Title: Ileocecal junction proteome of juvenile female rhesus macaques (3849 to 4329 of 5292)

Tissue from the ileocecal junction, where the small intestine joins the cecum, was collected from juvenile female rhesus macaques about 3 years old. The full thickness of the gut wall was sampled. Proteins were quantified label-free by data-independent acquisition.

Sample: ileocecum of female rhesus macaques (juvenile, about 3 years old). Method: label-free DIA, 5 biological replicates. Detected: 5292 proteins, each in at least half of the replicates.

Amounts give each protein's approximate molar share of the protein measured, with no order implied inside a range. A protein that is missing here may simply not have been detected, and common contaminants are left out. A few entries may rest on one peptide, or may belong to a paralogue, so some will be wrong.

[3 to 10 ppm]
Immunglobulin light chain variable region (A0A0H4LDV5); Immunglobulin light chain variable region (A0A0H4LJI9); A0A1D5Q208; A0A1D5Q2U4; A0A1D5Q492; A0A1D5Q4H9; A0A1D5Q612; A0A1D5Q7L0; A0A1D5Q7M1; A0A1D5Q8H1; A0A1D5Q9I3; A0A1D5QCF9; A0A1D5QDZ5; A0A1D5QEA3; A0A1D5QEF1; A0A1D5QGJ6.
A0A1D5QGV5; A0A1D5QHF6; A0A1D5QKZ2; A0A1D5QLY0; Ig-like domain-containing protein (A0A1D5QMG6); A0A1D5QNQ0; A0A1D5QNS7; A0A1D5QQI5; A0A1D5QTJ7; A0A1D5QTU2; A0A1D5QW34; A0A1D5QWA3; A0A1D5QWC7; A0A1D5QWD2; A0A1D5QWG2; A0A1D5QWW6.
A0A1D5QY50; A0A1D5QY74; A0A1D5QYR1; A0A1D5R044; A0A1D5R1H3; A0A1D5R1Y1; A0A1D5R416; A0A1D5R7C9; A0A1D5RAZ4; A0A1D5RBN3; A0A1D5RBR7; A0A1D5RCP6; A0A1D5RE25; A0A1D5RF19; A0A1D5RFY4; A0A1D5RG28.
DnaJ homolog subfamily C member 7 (A0A1D5RH00); A0A1D5RI42; A0A1D5RIZ2; A0A1D5RJD8; A0A1D5RJI4; A0A1D5RKZ4; Tumor necrosis factor receptor superfamily member 5 (A0A2Z4BXJ8); Aladin (AAAS); ATP binding cassette subfamily A member 6 (ABCA6); ATP binding cassette subfamily A member 8 (ABCA8); ATP binding cassette subfamily B member 4 (ABCB4); Acyl-CoA thioesterase 11 (ACOT11); Adhesion G protein-coupled receptor E5 (ADGRE5); Adiponectin, C1Q and collagen domain containing (ADIPOQ); Protein argonaute-2 (AGO2); A-kinase anchoring protein 7 (AKAP7).
RAC-alpha serine/threonine-protein kinase (AKT1); Delta-aminolevulinic acid dehydratase (ALAD); Aldehyde dehydrogenase 1 family member A3 (ALDH1A3); Ankyrin repeat and MYND domain-containing protein 2 (ANKMY2); AP-1 complex subunit gamma (AP1G2); AP-3 complex subunit sigma-1 (AP3S1); RNA helicase aquarius (AQR); ADP-ribosylation factor GTPase-activating protein 3 (ARFGAP3); ADP-ribosylation factor-related protein 1 (ARFRP1); Rho GTPase-activating protein 26 (ARHGAP26); Rho GTPase activating protein 27 (ARHGAP27); Rho guanine nucleotide exchange factor 10-like protein (ARHGEF10L); AT-rich interaction domain 1A (ARID1A); Arpin (ARPIN); ArfGAP with SH3 domain, ankyrin repeat and PH domain 2 (ASAP2); Aspartoacylase (ASPA).
Tether containing UBX domain for GLUT4 (ASPSCR1); Isoaspartyl peptidase/L-asparaginase (ASRGL1); Ubiquitin-like protein ATG12 (ATG12); Autophagy-related protein 16-1 (ATG16L1); Autophagy protein 5 (ATG5); Ubiquitin-like modifier-activating enzyme ATG7 (ATG7); AU RNA binding methylglutaconyl-CoA hydratase (AUH); Branched-chain-amino-acid aminotransferase (BCAT1); BCR activator of RhoGEF and GTPase (BCR); Lys-63-specific deubiquitinase (BRCC3); Bromodomain containing 3 (BRD3); Biotinidase (BTD); Protein C10 (C11H12orf57); Chromosome 12 C2orf69 homolog (C12H2orf69); Transmembrane protein 263 (C12orf23); Complement C1r subcomponent (C1R).
Complement C5 (C5); Vacuolar fusion protein CCZ1 homolog-like (C7orf28B); Calpain-7 (CAPN7); Capping protein regulator and myosin 1 linker 1 (CARMIL1); Cystathionine beta-synthase (CBS); Coiled-coil domain-containing protein 132 isoform a (CCDC132); Coiled-coil domain-containing protein 22 (CCDC22); PAT complex subunit CCDC47 (CCDC47); Monocyte differentiation antigen CD14 (CD14); Serine/threonine-protein kinase MRCK beta (CDC42BPB); cyclin-dependent kinase (CDK17); Cilia and flagella associated protein 20 (CFAP20); Coiled-coil-helix-coiled-coil-helix domain containing 6 (CHCHD6); Anamorsin (CIAPIN1); Calcium and integrin-binding protein 1 (CIB1); CAP-Gly domain containing linker protein 2 (CLIP2).
CLN6 transmembrane ER protein (CLN6); Citramalyl-CoA lyase, mitochondrial (CLYBL); COX assembly mitochondrial protein (CMC1); CB1 cannabinoid receptor-interacting protein 1 (CNRIP1); Conserved oligomeric Golgi complex subunit 2 (COG2); Conserved oligomeric Golgi complex subunit 6 (COG6); Collagen type II alpha 1 chain (COL2A1); COMM domain containing 10 (COMMD10); COMM domain-containing protein 5 (COMMD5); COMM domain-containing protein 6 (COMMD6); COP9 signalosome complex subunit 3 (COPS3); Cleavage and polyadenylation specificity factor subunit 2 (CPSF2); Crystallin zeta like 1 (CRYZL1); Casein kinase II subunit alpha (CSNK2A2); Cleavage stimulation factor subunit 3 (CSTF3); Di-N-acetylchitobiase (CTBS).
CWF19-like protein 1 (CWF19L1); Deoxycytidylate deaminase (DCTD); DDHD domain containing 2 (DDHD2); Epithelial discoidin domain-containing receptor 1 (DDR1); ATP-dependent RNA helicase (DDX18); DENN domain containing 4C (DENND4C); O-acyltransferase (DGAT1); Trans-1,2-dihydrobenzene-1,2-diol dehydrogenase (DHDH); Protein diaphanous homolog 1 (DIAPH1); rRNA adenine N(6)-methyltransferase (DIMT1); Disco interacting A (DIP2A); DIS3-like exonuclease 2 (DIS3L2); ATP synthase subunit s, mitochondrial (DMAC2L); DnaJ heat shock protein family (Hsp40) member C13 (DNAJC13); DnaJ homolog subfamily C member 2 (DNAJC2); Dedicator of cytokinesis 11 (DOCK11).
dipeptidyl-peptidase IV (DPP9); rRNA-processing protein EBP2 (EBNA1BP2); NADP-dependent oxidoreductase domain-containing protein (EGK_00310); Peptidase S1 domain-containing protein (EGK_00345); Leucine zipper protein 1 (EGK_00358); DBIRD complex subunit ZNF326 (EGK_00954); U4/U6 small nuclear ribonucleoprotein Prp3 (EGK_01226); Serine/threonine-protein kinase MRCK alpha (EGK_01587); Bifunctional glutamate/proline--tRNA ligase (EGK_01643); Niban 1/2/3 domain-containing protein (EGK_01855); E3 ubiquitin-protein ligase (EGK_02484); GDP-fucose protein O-fucosyltransferase 1 (EGK_02521); Xaa-Pro aminopeptidase 3 (EGK_03076); Ethanolamine kinase (EGK_03208); Arylsulfatase A (EGK_03210); Polypeptide N-acetylgalactosaminyltransferase (EGK_03259).
Sulfite oxidase, mitochondrial (EGK_03782); Selenocysteine-specific elongation factor (EGK_04022); Glycolipid transfer protein (EGK_04169); Ankyrin repeat and LEM domain-containing protein 2 (EGK_04382); EARP and GARP complex-interacting protein 1 (EGK_05023); Vitellogenin domain-containing protein (EGK_05097); Latent-transforming growth factor beta-binding protein 1 (EGK_05213); Dysferlin (EGK_05434); EH domain-binding protein 1-like protein 1 (EGK_06006); Kynurenine--oxoglutarate transaminase 1 (EGK_07301); Tudor domain-containing protein 7 (EGK_07520); Cytokine receptor-like factor 3 (EGK_08372); N-sulfoglucosamine sulfohydrolase (EGK_09066); GATA-binding factor 6 (EGK_09576); Colon cancer-associated protein Mic1 (EGK_09583); Hormone-sensitive lipase (EGK_10683).
Napsin-A (EGK_10923); NADP-retinol dehydrogenase (EGK_11058); Copine-2 (EGK_12814); L-fucose kinase (EGK_12985); Mitochondrial inner membrane m-AAA protease component paraplegin (EGK_13124); Transcription factor 25 (EGK_13136); Receptor-interacting serine/threonine-protein kinase 1 (EGK_14420); Nesprin-1 (EGK_15245); Alpha-L-fucosidase (EGK_15287); Proton-coupled zinc antiporter SLC30A9, mitochondrial (EGK_15679); ATP-binding cassette sub-family E member 1 (EGK_16133); Zinc finger RNA-binding protein (EGK_16402); Neurolysin, mitochondrial (EGK_16541); DNA repair protein XRCC4 (EGK_16655); Dedicator of cytokinesis protein 2 (EGK_17115); Creatine kinase U-type, mitochondrial (EGK_17428).
Cytosolic iron-sulfur assembly component 2A (EGK_17576); Mitochondrial peptide methionine sulfoxide reductase (EGK_18699); Ankyrin-1 (EGK_18884); non-specific serine/threonine protein kinase (EGK_20445); Cullin-4B (EGK_20888); E3 ubiquitin-protein ligase XIAP (EGK_20901); EH domain binding protein 1 (EHBP1); Translation initiation factor eIF2B subunit beta (EIF2B2); Zinc phosphodiesterase ELAC protein 2 (ELAC2); Engulfment and cell motility 1 (ELMO1); ER membrane protein complex subunit 4 (EMC4); Ectonucleotide pyrophosphatase/phosphodiesterase family member 1 (ENPP1); Receptor protein-tyrosine kinase (ERBB2); ELKS/RAB6-interacting/CAST family member 1 (ERC1); 2-oxoisovalerate dehydrogenase subunit alpha (ERICH4); Exocyst complex component 1 (EXOC1).
Exosome complex component RRP46 (EXOSC5); Exosome component 7 (EXOSC7); F6QIT0; F6QYY5; F6RD69; F6RXM4; F6SC78; F6SMR4; F6SXF3; F6T6V4; F6T7J4; F6TIZ9; F6U0I9; F6UQX2; F6WCD0; F6WHG3.
F6WK94; F6WW12; F7B9X6; F7BID8; F7BM73; F7BSY0; F7C564; F7CDY6; F7CRC2; F7D9J7; F7DZP0; F7ERK5; F7EX02; F7G2K5; F7G390; F7G7E5.
F7GWL9; F7GYD1; F7HF51; F7HGX9; F7HHU3; F7HI13; F7HJY6; F7HKB4; F7HQM6; F7HRG6; FAS-associated death domain protein (FADD); Fas associated factor 1 (FAF1); Protein FAM118B (FAM118B); protein-ribulosamine 3-kinase (FN3KRP); Glucose-6-phosphatase (G6PC3); GA-binding protein alpha chain (GABPA).
Cyclin-G-associated kinase (GAK); Polypeptide N-acetylgalactosaminyltransferase (GALNT1); Glucosidase alpha, neutral C (GANC); Glutamyl-tRNA(Gln) amidotransferase subunit B, mitochondrial (GATB); GRIP and coiled-coil domain-containing protein 1 (GCC1); Gem-associated protein 5 (GEMIN5); Golgi associated, gamma adaptin ear containing, ARF binding protein 3 (GGA3); folate gamma-glutamyl hydrolase (GGH); Gamma-glutamyltransferase 1 (GGT1); GTPase, IMAP family member 7 (GIMAP7); Glyoxalase domain-containing protein 5 (GLOD5); Guanine nucleotide-binding protein subunit gamma (GNG7); Nucleolar GTP-binding protein 2 (GNL2); Glucosamine-6-phosphate isomerase (GNPDA2); Golgin subfamily A member 5 (GOLGA5); Golgin subfamily B member 1 (GOLGB1).
Glycosylphosphatidylinositol anchor attachment 1 (GPAA1); maleylacetoacetate isomerase (GSTZ1); Hexose-6-phosphate dehydrogenase/glucose 1-dehydrogenase (H6PD); H9FPV3; 2-hydroxyacyl-CoA lyase 1 (HACL1); E3 ubiquitin-protein ligase (HECTD1); HECT domain E3 ubiquitin protein ligase 3 (HECTD3); Probable E3 ubiquitin-protein ligase HERC4 (HERC4); Hepatocyte growth factor activator serine protease (HGFAC); Adenosine 5'-monophosphoramidase HINT3 (HINT3); Heat shock 70 kDa protein 14 (HSPA14); 17S U2 SnRNP complex component HTATSF1 (HTATSF1); E3 ubiquitin-protein ligase HUWE1 (HUWE1); Interferon gamma inducible protein 16 (IFI16); Insulin-like growth factor-binding protein 4 (IGFBP4); IK cytokine (IK).
NF-kappa-B essential modulator (IKBKG); 2-hydroxyacyl-CoA lyase 2 (ILVBL); Inverted formin-2 (INF2); inositol-polyphosphate 5-phosphatase (INPP5A); Integrator complex subunit 1 (INTS1); Cell cycle regulator Mat89Bb homolog (INTS13); Integrator complex subunit 6 (INTS6); Integrator complex subunit 8 (INTS8); Importin 9 (IPO9); Integrin alpha-L (ITGAL); Intersectin-1 (ITSN1); Intersectin 2 (ITSN2); Potassium channel tetramerization domain containing 10 (KCTD10); Potassium channel tetramerization domain containing 14 (KCTD14); Lysine-specific histone demethylase (KDM1A); Kinesin-like protein (KIF2A).
Kinesin-like protein (KIF3A); Kelch-like protein 42 (KLHL42); Serine beta-lactamase-like protein LACTB, mitochondrial (LACTB); Laminin subunit alpha-2 (LAMA2); Leucine carboxyl methyltransferase 1 (LCMT1); DNA ligase (LIG1); DNA ligase (LIG3); LLGL scribble cell polarity complex component 1 (LLGL1); Lectin, mannose binding 2 like (LMAN2L); AIG1-type G domain-containing protein (LOC100428304); Aldo-keto reductase family 1 member B10 (LOC106996453); AAA+ ATPase domain-containing protein (LOC114674453); Heterogeneous nuclear ribonucleoprotein H2 (LOC703365); 3-keto-steroid reductase/17-beta-hydroxysteroid dehydrogenase 7 (LOC720399); Aldo-keto reductase family 1 member C8 (LOC722485); LDL receptor related protein associated protein 1 (LRPAP1).
Leucine-rich repeat-containing protein 1 (LRRC1); LysM and putative peptidoglycan-binding domain-containing protein 2 (LYSMD2); MHC class II antigen (Mamu-DPA1); MHC class I protein (Mamu-F); Microtubule-associated protein 6 isoform 2 (MAP6); Methionine--tRNA ligase, mitochondrial (MARS2); Myoglobin (MB); Maltase-glucoamylase (MGAM); Mitochondrial genome maintenance exonuclease 1 (MGME1); Matrix Gla protein (MGP); MICAL like 2 (MICALL2); GATOR2 complex protein MIOS (MIOS); Malonyl-CoA decarboxylase, mitochondrial (MLYCD); Acyltransferase (MOGAT2); Maestro heat like repeat family member 1 (MROH1); Mitochondrial ribosomal protein L57 (MRPL57).
28S ribosomal protein S14, mitochondrial (MRPS14); DNA mismatch repair protein (MSH2); Cx9C motif-containing protein 4 (MTCP1NB); Myotubularin related protein 6 (MTMR6); Mevalonate kinase (MVK); N-alpha-acetyltransferase 15, NatA auxiliary subunit (NAA15); N-alpha-acetyltransferase 25, NatB auxiliary subunit (NAA25); arylamine N-acetyltransferase (NAT1); NDRG family member 3 (NDRG3); Nectin cell adhesion molecule 2 (NECTIN2); Nestin (NES); Nardilysin convertase (NRDC); 5-cytosine rRNA methyltransferase NSUN4 (NSUN4); N-terminal Xaa-Pro-Lys N-methyltransferase 1 (NTMT1); Nucleobindin-2 (NUCB2); Nuclear FMR1 interacting protein 2 (NUFIP2).
Nucleoporin Nup37 (NUP37); UDP-N-acetylglucosamine--peptide N-acetylglucosaminyltransferase 110 kDa subunit (OGT); ubiquitinyl hydrolase 1 (OTUD6B); Protein-arginine deiminase (PADI2); Poly(ADP-ribose) polymerase family member 9 (PARP9); Pro-apoptotic WT1 regulator (PAWR); mRNA (2'-O-methyladenosine-N(6)-)-methyltransferase (PCIF1); Platelet-derived growth factor receptor beta (PDGFRB); Pescadillo homolog (PES1); Lysine-specific demethylase PHF2 (PHF2); Pleckstrin homology-like domain family B member 1 (PHLDB1); Pleckstrin homology like domain family B member 2 (PHLDB2); Phosphatidylinositol 4-kinase type 2 (PI4K2A); Phosphatidylinositol glycan anchor biosynthesis class S (PIGS); Phosphatidylinositol glycan anchor biosynthesis class U (PIGU); Phosphatidylinositol-4-phosphate 5-kinase type 1 gamma (PIP5K1C).
Presequence protease, mitochondrial (PITRM1); CCR4-NOT transcription complex subunit 9 (PLCD4); Pleckstrin homology domain containing A1 (PLEKHA1); Pleckstrin homology domain containing A5 (PLEKHA5); Pogo transposable element with ZNF domain (POGZ); Polymerase delta-interacting protein 2 (POLDIP2); PTPRF interacting protein alpha 1 (PPFIA1); PPFIA binding protein 1 (PPFIBP1); Protein phosphatase 4 regulatory subunit 2 (PPP4R2); Protein phosphatase 6 regulatory subunit 1 (PPP6R1); Prolactin regulatory element-binding protein (PREB); Phosphatidylinositol 3,4,5-trisphosphate-dependent Rac exchanger 1 protein (PREX1); 5'-AMP-activated protein kinase subunit beta-1 (PRKAB1); U4/U6 small nuclear ribonucleoprotein Prp4 (PRPF4); Proteasome subunit beta (PSMB7); 26S proteasome non-ATPase regulatory subunit 10 (PSMD10).
Proteasome assembly chaperone 1 (PSMG1); Receptor-type tyrosine-protein phosphatase F (PTPRF); Sulfhydryl oxidase (QSOX1); Guanine nucleotide exchange factor MSS4 (RABIF); Retinoic acid induced 14 (RAI14); Ral GTPase-activating protein subunit beta (RALGAPB); E3 SUMO-protein ligase RanBP2 (RANBP2); Probable arginine--tRNA ligase, mitochondrial (RARS2); RAS p21 protein activator 4B (RASA4B); Retinoblastoma-associated protein (RB1); RNA binding protein fox-1 homolog 1 (RBFOX1); RNA binding motif single stranded interacting protein 1 (RBMS1); RCSD domain containing 1 (RCSD1); Reversion-inducing cysteine-rich protein with Kazal motifs (RECK); E3 ubiquitin protein ligase (RNF40); Replication protein A 14 kDa subunit (RPA3).
non-specific serine/threonine protein kinase (RPS6KA4); U3 small nucleolar RNA-interacting protein 2 (RRP9); Reticulon (RTN2); Protein S100 (S100B); SR-related CTD associated factor 4 (SCAF4); Kelch-like protein 22 (SCARF2); Mitochondrial fission process protein 1 (SEC14L2); O-phosphoseryl-tRNA(Sec) selenium transferase (SEPSECS); SH3 domain-containing protein 19 (SH3D19); Shootin-1 (SHTN1); Sucrase-isomaltase (SI); Superkiller complex protein 2 (SKIC2); Superkiller complex protein 3 (SKIC3); Solute carrier family 2, facilitated glucose transporter member 4 (SLC2A4); Solute carrier family 35 member C1 (SLC35C1); SWI/SNF related, matrix associated, actin dependent regulator of chromatin, subfamily a, member 2 (SMARCA2).
Survival of motor neuron-related-splicing factor 30 (SMNDC1); Sortilin (SORT1); SPARC-like protein 1 (SPARCL1); Spondin-1 (SPON1); SPRY domain-containing protein 7 (SPRYD7); RNA polymerase II subunit A C-terminal domain phosphatase SSU72 (SSU72); Cohesin subunit SA (STAG1); Syntaxin-17 (STX17); Syntaxin-5 (STX5); Transcription elongation factor SPT6 (SUPT6H); Transforming acidic coiled-coil containing protein 1 (TACC1); Translational activator of cytochrome c oxidase 1 (TACO1); TBC1 domain family member 1 (TBC1D1); N-acetylglucosamine-6-phosphate deacetylase (TBC1D24); TBC1 domain family member 5 (TBC1D5); Tubulin-specific chaperone E (TBCE).
rRNA adenine N(6)-methyltransferase (TFB1M); Transforming growth factor beta (TGFB1); Transforming growth factor beta receptor associated protein 1 (TGFBRAP1); Thrombospondin-4 (THBS4); Metalloproteinase inhibitor 1 (TIMP1); Delta(14)-sterol reductase TM7SF2 (TM7SF2); Novel acetylcholine receptor chaperone (TMEM35A); Transmembrane protein 70 (TMEM70); Transmembrane protein 87A (TMEM87A); Protein O-mannosyl-transferase TMTC3 (TMTC3); Tensin 3 (TNS3); TNF receptor-associated factor 6 (TRAF6); Trafficking protein particle complex subunit 6B (TRAPPC6B); TRIO and F-actin binding protein (TRIOBP); tRNA (guanine(26)-N(2))-dimethyltransferase (TRMT1); Thioredoxin, mitochondrial (TXN2).
Thioredoxin-interacting protein (TXNIP); Thioredoxin-like protein 1 (TXNL1); Ubiquitin associated protein 2 like (UBAP2L); E2 ubiquitin-conjugating enzyme (UBE2A); E2 ubiquitin-conjugating enzyme (UBE2Q1); Ubiquitin-protein ligase E3A (UBE3A); UBX domain-containing protein 4 (UBXN4); UBX domain-containing protein 6 (UBXN6); Ubiquitin carboxyl-terminal hydrolase (UCHL3); Uridine-cytidine kinase (UCKL1); UEV and lactate/malate dehyrogenase domains (UEVLD); UDP-glucuronosyltransferase (UGT2A3); Protein unc-119 homolog B (UNC119B); Ubiquitin carboxyl-terminal hydrolase 39 (USP39); Ubiquitin carboxyl-terminal hydrolase 8 (USP8); Protein VAC14 homolog (VAC14).
Vesicle-associated membrane protein 7 (VAMP7); Deubiquitinating protein VCPIP1 (VCPIP1); Vacuole membrane protein 1 (VMP1); Vacuolar protein sorting-associated protein 26C (VPS26C); VPS37B subunit of ESCRT-I (VPS37B); Vacuolar protein sorting-associated protein 52 homolog (VPS52); Vacuolar protein sorting-associated protein 53 homolog (VPS53); WD repeat-containing protein 44 (WDR44); non-specific serine/threonine protein kinase (WNK1); Exportin-T (XPOT); X-ray repair cross complementing 1 (XRCC1); Tyrosine-protein kinase (ZAP70); Polyprenol dehydrogenase (ZBED1); Zinc finger and BTB domain-containing protein 7A (ZBTB7A); Zinc finger C2HC domain-containing protein 1A (ZC2HC1A); Zinc finger FYVE-type containing 21 (ZFYVE21).
Zinc finger protein 22 (ZNF22).